Glycine max LOC100804429 – Pyrophosphate--fructose 6-phosphate 1-phosphotransferase subunit beta

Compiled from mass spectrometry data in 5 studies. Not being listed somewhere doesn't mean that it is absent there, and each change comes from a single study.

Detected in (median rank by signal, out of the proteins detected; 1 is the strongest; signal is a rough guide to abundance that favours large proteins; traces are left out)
- root  rank 240 of 5500 (1 study)
- alternative protein food  rank 650 of 4300 (1 study)
- tofu  rank 880 of 1300 (1 study)
- leaf  rank 2400 of 7200 (1 study)
- radicle  rank 1800 of 3100 (1 study)